## Sus scrofa KPNA4 Importin subunit alpha [A0A4X1VC39]

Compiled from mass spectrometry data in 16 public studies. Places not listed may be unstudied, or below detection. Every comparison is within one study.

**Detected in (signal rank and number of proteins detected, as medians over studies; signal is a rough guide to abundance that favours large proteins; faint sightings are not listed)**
• longissimus dorsi muscle  #850 of 5100 (1 study)
• vocal fold  #500 of 1600 (1 study)
• skeletal muscle  #600 of 1900 (2 studies, 440 to 770)
• caudate nucleus  #1100 of 5100 (1 study)
• pancreatic ductal organoids  #1600 of 8300 (1 study)
• heart left ventricle  #1100 of 3500 (1 study)
• lung lower lobe  #1100 of 3200 (1 study)
• lung upper lobe  #1100 of 2900 (1 study)
• small intestine submucosa  #770 of 1300 (1 study)
• lung  #1700 of 6100 (1 study)
• airway leukocytes  #1100 of 2400 (1 study)
• endometrium  #1600 of 5100 (1 study)
• artery  #1200 of 2100 (1 study)
• IPEC-J2 cells (Sus scrofa with Salmonella enterica)  #1300 of 2100 (1 study)
• lung  #2300 of 4600 (1 study)
• pancreas  #3000 of 6500 (2 studies, 2400 to 3700)
• cerebral cortex  #2700 of 4600 (1 study)

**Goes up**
• longissimus dorsi muscle of large-body Lijiang pigs | 6 months vs 0 months old, large-body Lijiang pigs | 2× (n=3)
• longissimus dorsi muscle of small-body Lijiang pigs | 6 months vs 0 months old, small-body Lijiang pigs | 1.7× (n=3)